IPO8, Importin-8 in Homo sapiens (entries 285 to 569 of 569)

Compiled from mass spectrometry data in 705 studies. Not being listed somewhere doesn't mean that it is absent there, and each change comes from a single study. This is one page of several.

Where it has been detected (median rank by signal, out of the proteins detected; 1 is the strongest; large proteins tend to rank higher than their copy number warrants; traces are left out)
- lung endothelial cells: #3800 of 8500 (1 study)
- A549 cells (Homo sapiens with Human adenovirus C serotype 5): #3100 of 5600 (1 study)
- MDA-MB-415 cells: #2600 of 4000 (1 study)
- SiHa cells (Homo sapiens with Human papillomavirus type 16): #2600 of 3900 (1 study)
- brain microvascular endothelial cells: #2900 of 4900 (5 studies, 2600 to 4200)
- HFFF-TERT fibroblasts (Homo sapiens with human cytomegalovirus): #3200 of 5800 (1 study)
- iPSC-derived midbrain progenitor cells: #3400 of 6700 (1 study)
- placenta barrier model: #3500 of 7000 (1 study)
- mesangial cells: #3500 of 6800 (1 study)
- vertebra bone marrow: #3100 of 5400 (1 study)
- fibroblasts (Homo sapiens with human cytomegalovirus): #3400 of 6600 (1 study)
- foreskin fibroblasts: #2900 of 4900 (2 studies, 1000 to 4800)
- MAST109 cells: #3900 of 8700 (1 study)
- induced neurons: #3700 of 7600 (3 studies, 3300 to 4000)
- SW1463 cells: #3900 of 8600 (1 study)
- CD4+ T cells: #3700 of 7700 (2 studies, 2600 to 4900)
- cerebral organoids: #3700 of 7500 (3 studies, 3100 to 4200)
- HEL92.1.7 cells: #3200 of 5800 (1 study)
- trophoblast stem cells: #3100 of 5200 (2 studies, 2200 to 3900)
- IMR-90 cells: #3700 of 7500 (1 study)
- 451Lu cells: #2700 of 4000 (1 study)
- liver endothelial cells: #3900 of 8400 (1 study)
- Mast97 cells: #4000 of 8700 (1 study)
- tumor pericytes: #3200 of 5600 (1 study)
- SK-MEL-2 cells: #3500 of 6600 (1 study)
- Huh7 xenograft tumor (Homo sapiens with Mus musculus): #2900 of 4400 (1 study)
- granulosa cells: #3100 of 5200 (2 studies, 3000 to 3200)
- liver: #3700 of 7500 (2 studies, 3300 to 4200)
- MCF10A cells: #3600 of 6800 (4 studies, 2200 to 4700)
- A549-hACE2 cells: #3500 of 6700 (1 study)
- peripheral blood mononuclear cells: #3200 of 5500 (2 studies, 3100 to 3400)
- A549-hACE2 cells (Homo sapiens with Severe acute respiratory syndrome coronavirus 2): #3600 of 6700 (1 study)
- ovarian tumor: #3700 of 7300 (3 studies, 2300 to 5200)
- pleura: #3200 of 5500 (1 study)
- endothelial colony forming cells: #4000 of 8300 (1 study)
- KURAMOCHI cells: #3100 of 5100 (1 study)
- HPAF-II cells: #3100 of 4900 (1 study)
- Huh7 cells: #3800 of 7600 (7 studies, 2000 to 5600)
- DU145 cells: #3500 of 6200 (2 studies, 2700 to 4200)
- HCC1937 cells: #2800 of 4100 (1 study)
- cancer cell lines: #3700 of 6900 (2 studies, 3100 to 4300)
- SK-BR-3 cells: #3300 of 5700 (2 studies, 2800 to 3900)
- cholangiocytes: #3800 of 7500 (1 study)
- iPSC-derived cardiomyocytes: #4200 of 8800 (2 studies, 4100 to 4200)
- pancreatic tumor: #3900 of 7600 (1 study)
- stem cell-derived cerebral organoids: #3300 of 5600 (1 study)
- NCI-H1975 cells: #4000 of 7900 (1 study)
- HepG2 cells: #4000 of 7800 (11 studies, middle half 3300 to 5100)
- dental pulp stem cells: #3000 of 4400 (1 study)
- CD34+ hematopoietic stem/progenitor cells: #3700 of 7000 (1 study)
- cardiac endothelial cells: #4100 of 8400 (1 study)
- OPM-2 cells: #4100 of 8100 (1 study)
- pancreatic islets: #3400 of 5800 (2 studies, 3000 to 3900)
- KM12 cells: #3700 of 6700 (1 study)
- iPSC-derived endothelial cells: #3700 of 6700 (1 study)
- HCCLM3 cells: #3500 of 5800 (1 study)
- A549 cells (Homo sapiens with Simian adenovirus Y25 with Severe acute respiratory syndrome coronavirus 2): #3600 of 6400 (1 study)
- Huh1 cells: #3500 of 5900 (2 studies, 1500 to 5400)
- iPSC-derived myoblasts: #3400 of 5700 (1 study)
- exocrine pancreas: #3700 of 6700 (1 study)
- ERα-CALUX cells: #3100 of 4700 (1 study)
- HMy2.C1R cells: #4000 of 7700 (1 study)
- TT cells: #4100 of 8100 (1 study)
- blood outgrowth endothelial cells: #4200 of 8300 (1 study)
- SNU-387 cells: #3600 of 6300 (2 studies, 2200 to 5100)
- peripheral blood AML blasts: #3400 of 5500 (1 study)
- SCC13 cells: #3000 of 4400 (1 study)
- bone marrow plasma cells: #3600 of 5900 (1 study)
- sperm: #3300 of 5000 (3 studies, 2400 to 3300)
- LPS141 cells: #3800 of 6600 (1 study)
- peripheral blood leukemia cells: #3500 of 5600 (3 studies, 3300 to 3500)
- skin tumor: #3700 of 6500 (1 study)
- hepatic stellate cells: #3700 of 6400 (1 study)
- JJN-3 cells: #4300 of 8400 (1 study)
- SK-N-BE(2)-C cells: #3200 of 4700 (1 study)
- cortical organoids: #3300 of 4800 (1 study)
- KG-1 cells: #3700 of 6000 (1 study)
- HUVEC-CS cells: #3700 of 5900 (1 study)
- SKM-1 cells: #3700 of 6000 (1 study)
- medulloblastoma: #4200 of 7700 (2 studies, 4000 to 4300)
- medulloblastoma tumor: #4300 of 8300 (1 study)
- renal proximal tubular epithelial cells (Homo sapiens with BK polyomavirus): #4200 of 7500 (1 study)
- U1 cells (Homo sapiens with Human immunodeficiency virus 1): #3800 of 6400 (1 study)
- MEG-01 cells: #4100 of 7300 (2 studies, 3400 to 4800)
- renal proximal tubular epithelial cells: #4200 of 7500 (1 study)
- colon cancer cells: #3800 of 6100 (1 study)
- brain: #3500 of 5100 (2 studies, 2600 to 4300)
- KCNR cells: #4500 of 8700 (1 study)
- OE33 cells: #3600 of 5500 (1 study)
- AML cells: #3800 of 6000 (3 studies, 2400 to 4400)
- pluripotent stem cells: #3700 of 5600 (1 study)
- AsPC-1 cells: #4000 of 6700 (1 study)
- KG-1a cells: #3800 of 6000 (1 study)
- LP-1 cells: #4400 of 8100 (1 study)
- lung tumor: #3800 of 5900 (2 studies, 3300 to 4300)
- esophagus: #3800 of 5900 (2 studies, 3500 to 4100)
- DKFZ-BT40 cells: #3700 of 5600 (1 study)
- iPSC-derived retinal pigment epithelium: #4300 of 7600 (1 study)
- H4 cells: #3500 of 5100 (1 study)
- articular chondrocytes: #4200 of 7200 (1 study)
- patient-derived tumoroids: #4100 of 6600 (1 study)
- leukemic stem/progenitor cells: #4400 of 7800 (1 study)
- MDA-MB-468 cells: #4100 of 6700 (3 studies, 2200 to 4200)
- pancreatic neuroendocrine neoplasm: #4200 of 7000 (1 study)
- urothelial cells (Homo sapiens with BK polyomavirus): #4400 of 7500 (1 study)
- pelvis: #3800 of 5400 (1 study)
- vertebra: #3900 of 5700 (1 study)
- mobilized peripheral blood CD34+ cells: #4700 of 8300 (1 study)
- iPSC-derived neuronal cells: #4500 of 7600 (1 study)
- double-positive cells: #4000 of 5800 (1 study)
- urothelial cells: #4500 of 7500 (1 study)
- valve interstitial cells: #4600 of 7600 (1 study)
- BT-20 cells: #4800 of 8100 (1 study)
- iPSC-derived neural cells: #4800 of 8300 (1 study)
- NCI-H929 cells: #4900 of 8500 (1 study)
- fibroblasts (Homo sapiens with Human betaherpesvirus 5): #4400 of 6900 (1 study)
- PEO1 cells: #4200 of 6300 (1 study)
- SK-MEL-147 cells: #4800 of 8000 (1 study)
- pericytes: #4300 of 6500 (1 study)
- KM12SM cells: #4400 of 6700 (1 study)
- A431 cells: #4800 of 8000 (2 studies, 4500 to 5100)
- OV231 cells: #4600 of 7200 (1 study)
- NCI-H292 cells: #4200 of 6000 (1 study)
- Huh7 cells (Homo sapiens with MERS coronavirus): #4500 of 6900 (1 study)
- A-498 cells: #4700 of 7400 (1 study)
- HFFF-TERT fibroblasts (Homo sapiens with Human betaherpesvirus 5): #4600 of 7000 (2 studies, 3800 to 5400)
- lung: #5500 of 9800 (2 studies, 5000 to 6100)
- pericytes (Homo sapiens with Human immunodeficiency virus 1 with Severe acute respiratory syndrome coronavirus 2): #4500 of 6500 (1 study)
- colorectal tumor: #5600 of 10000 (1 study)
- iPSC-derived macrophages: #4800 of 7200 (2 studies, 3700 to 5900)
- skin organoid epidermis: #4800 of 7100 (1 study)
- embryoid bodies: #4800 of 7200 (1 study)
- MD55A3 cells: #5000 of 7700 (1 study)
- iPSC-derived dopaminergic neurons: #5500 of 8800 (1 study)
- mammary xenograft tumor (Homo sapiens with Mus musculus): #5600 of 8100 (1 study)
- Merkel cell carcinoma xenograft tumor (Homo sapiens with Mus musculus): #6500 of 11000 (1 study)

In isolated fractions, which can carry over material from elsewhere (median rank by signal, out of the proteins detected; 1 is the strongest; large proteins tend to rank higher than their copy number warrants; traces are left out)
- HEK293 cells, cytosol: #210 of 3500 (1 study)
- SHEP21N cells, membranes: #370 of 3200 (1 study)
- HEK293 cells, polysome fractions 9-10: #450 of 2900 (1 study)
- HEK293F cells, cytoplasm: #950 of 5700 (1 study)
- HEK293F cells, nucleus: #1000 of 5100 (1 study)
- P493-6 cells, membranes: #810 of 2700 (1 study)
- fibroblasts, cytosol (Homo sapiens with Murine respirovirus): #1600 of 5900 (1 study)
- fibroblasts, cytosol: #1700 of 6100 (1 study)

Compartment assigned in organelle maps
- cytosol: U2OS cells, HEK293 cells, iNeurons, CFBE41o- cells

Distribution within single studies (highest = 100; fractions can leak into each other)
- BT-549 cells 100, MDA-MB-453 cells 60, MDA-MB-231 cells 58, HCC1937 cells 51, down to SUM185PE cells 41
- RKO cells 100, induced pluripotent stem cells 31, HT-29 cells 19
- PL-21 cells 100, ML-2 cells 64, RS4;11 cells 57, HL-60 cells 46, down to KG-1a cells 17
- HEK293T cells 100, SK-N-AS cells 76, Jurkat cells 68, CAL-33 cells 40
- HEK293T cells 100, RPE1 cells 62, HCT116 cells 61, U2OS cells 47
- HLE cells 100, PH5CH hepatocytes 75, Hep3B cells 73, HLF cells 69, down to HepG2 cells 31
- BLM cells 100, LPS141 cells 75, Jurkat cells 73, NCI-H1975 cells 72, down to NCI-H2030 cells 24
- MIA PaCa-2 cells 100, PANC-1 cells 96, SW1990 cells 91, HPAC cells 85, down to AsPC-1 cells 49
- HLE cells 100, PH5CH-LTm cells 76, PH5CM-LTb1 cells 76, PH5CH cells 74, down to HepG2 cells 31
- NIH:OVCAR-3 cells 100, SK-OV-3 cells 85, JHOC-5 cells 82, ES-2 cells 66, down to CaOV3 cells 29

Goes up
- 22Rv1 prostate cancer cells vs benign RWPE-1 cells, both in MEM, in human 22Rv1 prostate cancer cells vs human RWPE-1 benign prostate epithelial cells: 2.1x (n=3)
- BT-549 triple-negative breast cancer cells vs non-tumorigenic MCF-10A cells, in human BT-549 breast cancer cells vs human MCF-10A breast epithelial cells: 2.5x (n=9)
- doxycycline-induced EWSR1-FLI1 knockdown vs untreated, in human CHLA-10 Ewing sarcoma cells with doxycycline-inducible EWSR1-FLI1 shRNA: 1.9x (n=3)
- heat shock vs control, in crude chromatin fraction of human HEK293 cells: 5.3x (n=3)
- heat shock followed by recovery vs control, in crude chromatin fraction of human HEK293 cells: 4.4x (n=3)
- HNF4A DNA-binding domain deletion vs wild type, at day 16, in immature hepatocytes (day 16 of differentiation) derived from human embryonic stem cells: quantified only in Day 16 DBD mutant (n=4)
- PSTK knockout vs wild type, in human HT-1080 cells: 1.9x (n=5)
- PSTK knockout vs wild type, both treated with BSO, in human HT-1080 cells: 1.6x (n=5)
- SARS-CoV infection (48 h) vs mock, in human Huh7 hepatoma cells: 1.6x (n=3)
- ATP6V1E1 knockdown vs non-targeting control, in lysosomes isolated by Lyso-IP from human K562 CRISPRi cells (total lysosomal extract): 1.3x (n=3)
- day 34 vs day 22 of differentiation, in kidney organoids differentiated from human induced pluripotent stem cells: 2.2x (n=3)
- large cell neuroendocrine carcinoma vs adenocarcinoma, in early-stage non-small cell lung cancer tumours: 1.5x (n=10)
- MDA-MB-231 triple-negative breast cancer cells vs non-tumorigenic MCF-10A cells, in human MDA-MB-231 breast cancer cells vs human MCF-10A breast epithelial cells: 1.8x (n=9)
- JNJ-64619178 plus indisulam (96 h) vs DMSO, in human PSN1 pancreatic cancer cells: 1.7x (n=8)
- 48 h after enzymatic dissociation vs undissociated monolayer, in human induced pluripotent stem cell-derived retinal pigment epithelium monolayers: 1.5x (n=3)
- retinoic acid (7 days) vs vehicle, in human SH-SY5Y neuroblastoma cells: 6.5x (n=3)
- Pladienolide B (1.5 nM, 48 h) vs untreated, in human SW620 colorectal adenocarcinoma cells: 1.3x (n=3)
- miR-141 overexpression vs scrambled control, in human WPMY-1 prostate stromal cells: quantified only in miR-141 overexpression (n=3)

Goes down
- gemcitabine (20 nM, 24 h) vs untreated, in human A375 melanoma cells: 1.7x (n=3)
- CR-1-31-B (10 nM, 36 h) vs DMSO, in human A375 melanoma cells: 2.6x (n=4)
- CR-1-31-B (10 nM, 36 h) vs DMSO, in BRAF-inhibitor-resistant human A375R melanoma cells selected with PLX4032: 2x (n=4)
- gefitinib (48 h) vs untreated, both with BCL6 siRNA, in human A431 epidermoid carcinoma cells: 1.4x (n=3)
- NS1 G184R vs NS1 G184 virus (dsRNA-binding mutant, F103/M106 background), in human A549 cells: 1.6x (n=6)
- SARS-CoV-2 infection vs mock, both vehicle-treated, in primary normal human bronchial epithelial cells (NHBE) grown in culture: quantified only in mock vehicle (n=6)
- RS-35d (20 µM, 24 h) vs DMSO vehicle, in human BxPC-3 pancreatic ductal adenocarcinoma cells: 3.1x (n=3)
- day 70 vs day 0 of differentiation, in human cerebral organoids derived from stem cells: 1.6x (n=4)
- day 120 vs day 0 of differentiation, in human cerebral organoids derived from stem cells: 1.6x (n=4)
- cortical organoids (IDMA medium) vs undifferentiated iPSCs, in 10-week cortical organoids differentiated from human induced pluripotent stem cells vs human induced pluripotent stem cells (UCLiOO017-A-1 line): 3.3x (n=3)
- cortical organoids (BrainPhys medium) vs undifferentiated iPSCs, in 10-week cortical organoids differentiated from human induced pluripotent stem cells vs human induced pluripotent stem cells (UCLiOO017-A-1 line): 3.1x (n=3)
- 14 days of differentiation (PBS) vs undifferentiated, in human neural stem cells differentiated in culture for 14 days vs human neural stem cells in culture: 1.7x (n=3)
- 40 µM berberine vs DMSO control, in human DLD-1 colon cancer cells: 2x (n=3, technical repeats)
- orthochromatic stage vs polychromatophilic stage, in FACS-sorted erythroid cells from in vitro differentiation of human CD34+ hematopoietic stem and progenitor cells: 1.6x (n=4)
- gefitinib-resistant HCC827/GR vs parental HCC827, in human HCC827 lung adenocarcinoma cells: 2.4x (n=3)
- 40 µM berberine vs DMSO control, in human HCT116 colon cancer cells: quantified only in control (n=3, technical repeats)
- CSC-enriched spheroids in serum-free 3D culture vs adherent parental cells in serum-containing medium, in human HCT116 colorectal cancer cells: 2.3x (n=3)
- BI03058451 (1 µM, 24 h) vs DMSO, in human HEK293 cells: 1.4x (n=3)
- cycloheximide (100 µg/ml, 24 h) vs DMSO, in human HEK293 cells: 1.4x (n=3)
- CC-885 (1 µM, 24 h) vs DMSO, in human HEK293 cells: 1.4x (n=3)
- narciclasine (24 h) vs DMSO, in human HMC3 microglial cells: 2.2x (n=3)
- miR-940 overexpression vs control pre-miR transfection, in human HT-1080 fibrosarcoma cells: 1.6x (n=4)
- 50 µM mitragynine (24 h) vs DMSO vehicle, in human HT-29 colorectal adenocarcinoma cells: 1.5x (n=5)
- ionizing radiation-induced senescence vs proliferating cells, in human hTERT RPE-1 retinal pigment epithelial cells: 1.5x (n=4)
- induced hepatocytes vs iPSCs, both control, in induced hepatocytes differentiated from human iPSCs in culture vs human induced pluripotent stem cells: 2.1x (n=5)
- Ngn2-induced neurons (18 days) vs hiPSCs, in human hiPSC-derived Ngn2-induced neurons vs human hiPSCs: 2.8x (n=2)
- 9 days of differentiation vs undifferentiated iPSCs, in human iPSC-derived NGN2-induced glial-free excitatory neurons (igNeurons) differentiated from iPSCs: 4.6x (n=3)
- day 40 neurons vs undifferentiated iPSCs, in human iPSC-derived NGN2-induced glial-free excitatory neurons (igNeurons) differentiated from iPSCs: 4.4x (n=3)
- day 7 of neuronal induction vs undifferentiated iPSCs, in human iPSC-derived cells carrying doxycycline-inducible NGN2, cultured feeder-free: 2x (n=3)
- day 14 of neuronal induction vs undifferentiated iPSCs, in human iPSC-derived cells carrying doxycycline-inducible NGN2, cultured feeder-free: 1.8x (n=3)
- day 60 vs day 5 of maturation, wild type, in human iPSC-derived cardiomyocytes: 4.4x (n=3)
- day 17 of differentiation vs day 0, in human induced pluripotent stem cells differentiated into keratinocytes in culture: 2.4x (n=5)
- day 7 of neuronal differentiation vs undifferentiated iPSCs, in human KOLF2.1J iPSCs differentiated into neurons in culture: 4.9x (n=5)
- day 10 of neuronal differentiation vs undifferentiated iPSCs, in human KOLF2.1J iPSCs differentiated into neurons in culture: 4.9x (n=5)
- day 14 of neuronal differentiation vs undifferentiated iPSCs, in human KOLF2.1J iPSCs differentiated into neurons in culture: 6.2x (n=5)
- day 21 of neuronal differentiation vs undifferentiated iPSCs, in human KOLF2.1J iPSCs differentiated into neurons in culture: 5.2x (n=5)
- day 28 of neuronal differentiation vs undifferentiated iPSCs, in human KOLF2.1J iPSCs differentiated into neurons in culture: 5.8x (n=5)
- day 4 of differentiation vs day 0 iPSCs, in human Ff-I01 iPSCs differentiated into hepatocyte-like cells in 2D culture: 1.6x (n=2)
- day 7 of differentiation vs day 0 iPSCs, in human Ff-I01 iPSCs differentiated into hepatocyte-like cells in 2D culture: 2.2x (n=3)
- day 9 of differentiation vs day 0 iPSCs, in human Ff-I01 iPSCs differentiated into hepatocyte-like cells in 2D culture: 2x (n=3)
- day 11 of differentiation vs day 0 iPSCs, in human Ff-I01 iPSCs differentiated into hepatocyte-like cells in 2D culture: 2.4x (n=3); this study has 3 more such comparisons
- PMA vs untreated, in SNORD127-inactivated cells, in human K562 cells with SNORD127 gene inactivated: 1.6x (n=3)
- compound T (48 h) vs DMSO, in human LNCaP cells: 1.7x (n=3)
- day 15 of differentiation vs day 0, wild type, in human LUHMES cells differentiated towards neurons in culture: 3.3x (n=3)
- tamoxifen-resistant (TAMR) vs parental, both serum-starved and unstimulated, in human MCF7 breast cancer cells: 2.1x (n=3)
- palbociclib (7 days) vs DMSO, in serum-containing medium, in human MDA-MB-231 breast cancer cells: 1.5x (n=2)
- palbociclib (7 days) vs DMSO, serum-free medium for the last 24 h, in human MDA-MB-231 breast cancer cells: 1.5x (n=3)
- JPH203 vs untreated, in human MIA PaCa-2 pancreatic cancer cells: 1.5x (n=3)
- E14 (1 µM, 18 h) vs DMSO, in human MM.1S multiple myeloma cells: 1.6x (n=4)
- 100 nM crenolanib vs DMSO control, in human MOLM-14 acute myeloid leukemia cells: 1.3x (n=3)
- crenolanib plus HPI-1 combination vs DMSO control, in human MOLM-14 acute myeloid leukemia cells: 1.4x (n=3)
- day 10 vs day 1 of differentiation, with IGF1, in primary human myotubes differentiated in culture from skeletal muscle myoblasts in serum-free medium: 1.6x (n=4)
- 500 nM brequinar (7 days) vs DMSO, in human PaTu-8902 pancreatic cancer cells: 1.6x (n=3)
- compound T (48 h) vs DMSO, in human PC3 cells: 3.3x (n=3)
- day 3 vs day 0 of neuronal induction, 2D culture, in human ReNcell neural stem cells differentiated into neurons: 1.4x (n=2)
- day 8 vs day 0 of neuronal induction, 2D culture, in human ReNcell neural stem cells differentiated into neurons: 1.5x (n=2)
- day 18 vs day 0 of neuronal induction, 2D culture, in human ReNcell neural stem cells differentiated into neurons: 1.3x (n=2)
- retinoic acid in 10% FBS for 6 days vs undifferentiated, in human SH-SY5Y neuroblastoma cells: 1.7x (n=3)
- retinoic acid then retinoic acid plus TPA in 10% FBS for 6 days vs undifferentiated, in human SH-SY5Y neuroblastoma cells: 2.1x (n=3)
- retinoic acid then retinoic acid plus TPA in 3% FBS for 6 days vs undifferentiated, in human SH-SY5Y neuroblastoma cells: 1.5x (n=3)
- differentiation for 10 days vs undifferentiated, wild type, in human SH-SY5Y neuroblastoma cells: 1.6x (n=3)
- hypoxia vs normoxia, both at pH 6.4, in human SW1222 colorectal cancer cells: 2.7x (n=3)
- acidic pH 6.4 vs pH 7.4, both in hypoxia, in human SW1222 colorectal cancer cells: 4x (n=3)
- oxaliplatin vs untreated, both with OGT knockdown, in human SW620 colorectal cancer cells: quantified only in siOGT (n=3)
- Semliki Forest virus infection vs mock, in human THP-1 cells: 1.7x (n=4)
- PMA-differentiated M0 macrophages vs undifferentiated THP-1 monocytes, in PMA-differentiated human THP-1 macrophages vs human THP-1 cells: 1.5x (n=3)
- TA shRNA knockdown vs wild type (10 days), in human WaGa Merkel cell carcinoma cells: 1.5x (n=3)
- aging vs control, in human WI-38 fibroblast cells: 1.9x

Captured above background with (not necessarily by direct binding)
- V5-FFAR2 pull-down vs V5-EGFP pull-down, both after IFNα, in anti-V5 pull-downs from human A549 cells expressing doxycycline-induced V5-tagged proteins: quantified only in FFAR2 IFN (n=3)
- IL-12alpha co-IP vs empty vector, both UV-irradiated, in co-immunoprecipitates from transfected human cells: 3x (n=3)
- IL-23alpha co-IP vs empty vector, both UV-irradiated, in co-immunoprecipitates from transfected human cells: 2.7x (n=3)
- Sid bait pull-down vs resin without bait, untreated cells, in Sid-bait resin pull-downs from human cultured cells: quantified only in untreated, Sid (n=3)
- Sid bait pull-down vs resin without bait, monensin-treated cells, in Sid-bait resin pull-downs from human cultured cells: quantified only in monensin, Sid (n=3)
- TurboID-PARP7 pull-down vs parental cells without TurboID, in streptavidin pull-downs of biotinylated proteins from human HAP1 cells: 6x (n=3)
- wild-type Sec61b pull-down vs control pull-down, in Sec61b pull-downs from human HEK293 cells: quantified only in Sec61b WT (n=2)
- wild-type Sec61b pull-down with ER stress-inducing drug vs control pull-down, in Sec61b pull-downs from human HEK293 cells: quantified only in Sec61b WT + drug (n=2)
- wild-type iRhom2-3xHA pull-down vs GFP control, in anti-HA immunoprecipitates from human HEK293 cells stably expressing GFP or HA-tagged mouse iRhom2: quantified only in wild-type iRhom2 (n=3)
- TurboID-UPF3B wild type vs TurboID control, in proximity-labelled proteins in human Flp-In T-REx 293 UPF3B knockout cells: quantified only in UPF3B wild type (n=3)
- STIM1-GFP pull-down vs GFP alone, in anti-GFP pull-downs from whole cell lysates of human HEK293 cells: quantified only in WCL STIM1-GFP (n=3)
- eGFP-FAN1 pull-down vs parental cells without GFP-FAN1, in GFP-Trap pull-downs from nuclear-enriched extracts of human HEK293 Flp-In T-REx cells: quantified only in eGFP-FAN1 bait (n=4)
- anti-CCT3 IP vs mock IgG IP, nuclear fraction, in pull-downs from the nuclear fraction of DSP-crosslinked human HEK293-F cells: quantified only in nucleus CCT3 (n=4)
- TurboID-RNF10 (24 h) pull-down vs TurboID-eGFP (6 h induction) pull-down, in streptavidin pull-downs of biotinylated proteins from human HEK293 Flp-In cells expressing TurboID-RNF10 vs streptavidin pull-downs of biotinylated proteins from human HEK293 Flp-In cells expressing TurboID-eGFP: 6.1x (n=3)
- ARL6IP1 homodimer (V1-ARL6IP1/V2-ARL6IP1) pull-down vs Venus control, in GFP-Trap pull-downs from human HEK293T cells transiently expressing split-Venus constructs: 3x (n=3)
- ARL6IP1-FAM134B heterodimer (V1-ARL6IP1/V2-FAM134B) pull-down vs Venus control, in GFP-Trap pull-downs from human HEK293T cells transiently expressing split-Venus constructs: 3.3x (n=3)
- MAFG miniTurbo pull-down (DMSO) vs NLS-miniTurbo control, in streptavidin pull-downs of biotinylated proteins from human HEK293T cells expressing miniTurbo fusions: 11x (n=2)
- EGFP-SEPT6-4KR with RID-WT pull-down vs empty vector control, in anti-EGFP pull-downs from human HEK293T cells: quantified only in SEPT6-4KR + RID-WT (n=3)
- BioID1-LRRK2 pull-down vs BioID1 tag alone, in BioID1 streptavidin pull-downs from human HEK293T cells: 7.1x (n=8)
- BioID2-LRRK2 pull-down vs BioID2 tag alone, in BioID2 streptavidin pull-downs from human HEK293T cells: 12x (n=9)
- miniTurbo-LRRK2 pull-down vs miniTurbo tag alone, in miniTurbo streptavidin pull-downs from human HEK293T cells: 5.7x (n=8)
- SunTag-tagged PFN1 C71G vs untagged PFN1 C71G, in streptavidin pull-downs from methanol-fixed human HEK293T cells expressing profilin 1 variants, labelled in trans with antibody-APEX2: quantified only in C71G SunTag (n=3)
- EV RNA-tagged pull-down vs control, 3 h co-incubation, in RNA-binding protein pull-downs from human Jurkat T cells co-incubated with EVs from RBE cells: 3.9x (n=3)
- MYB ChIP vs IgG ChIP, both DMSO-treated, in ChIP pull-downs of crosslinked chromatin from human Jurkat cells: 3x (n=4)
- MYB ChIP vs IgG ChIP, both dTAG-treated, in ChIP pull-downs of crosslinked chromatin from human Jurkat cells: 2.1x (n=4)
- IRF9-TurboID vs TurboID-GFP, both with IFN-α2 for 20 min, in streptavidin pull-downs of biotinylated proteins from human MRC-5/hTERT lung fibroblasts expressing TurboID fusions: 16x (n=3)
- IRF9-TurboID vs TurboID-GFP, both with IFN-α2 for 120 min, in streptavidin pull-downs of biotinylated proteins from human MRC-5/hTERT lung fibroblasts expressing TurboID fusions: 12x (n=3)
- C/EBPα p42-BirA vs BirA alone, in neutravidin pull-downs of biotinylated proteins from human NB4 cells expressing BirA ligase: 6.2x (n=8)
- C/EBPα p30-BirA vs BirA alone, in neutravidin pull-downs of biotinylated proteins from human NB4 cells expressing BirA ligase: 4.7x (n=4)
- SLAP-Flag pull-down vs control pull-down, in anti-Flag pull-downs from human SW620 colorectal cancer cells: 2.2x (n=3)
- MX2-TurboID fusion vs TurboID released from MX2 (T2A control), no interferon, in streptavidin pull-downs of biotinylated proteins from human U87-MG cells expressing doxycycline-induced MX2 constructs with TurboID: 8x (n=4)
- MX2-TurboID fusion vs TurboID released from MX2 (T2A control), both infected with HSV-1, in streptavidin pull-downs of biotinylated proteins from human U87-MG cells expressing doxycycline-induced MX2 constructs with TurboID: 5.6x (n=4)

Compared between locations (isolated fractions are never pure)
- nucleus vs cytosol, resting cells, in Homo sapiens CD4+ T cells: 4x lower (n=3)
- membrane/organelle fraction vs cytosol, resting cells, in Homo sapiens CD4+ T cells: 3.1x lower (n=3)
- microsomes vs cell lysate, in human HEK293T cells expressing cleavable epitope-tagged REEP5: 1.7x lower (n=3)
- HepG2 cells vs PH5CH hepatocytes, in Homo sapiens: 2.4x lower (n=3)
- HT-29 cells vs iPSCs, in Homo sapiens: 1.6x lower (n=3)
- Huh-7 Lunet hepatoma cells vs HEK293 cells, in Homo sapiens: quantified only in HEK293 (n=4)
- hiPS cells vs HEK293 cells, both carrying inducible KRAB-dCas9, in Homo sapiens: 2.3x lower (n=3)
- KURAMOCHI vs NIHOVCAR3 cells, in Homo sapiens: 2.4x lower (n=6)
- nucleus vs whole cell input, in human neural stem cells: 1.6x lower (n=4)
- nucleus vs cytosol, in human neural stem cells: 1.9x lower (n=4)
- hSYN1::dTomato+ neurons vs SOX2::EGFP+ progenitors at day 40, in Homo sapiens: 2.1x lower (n=3)
- RKO cells vs iPSCs, in Homo sapiens: 3.2x higher (n=3)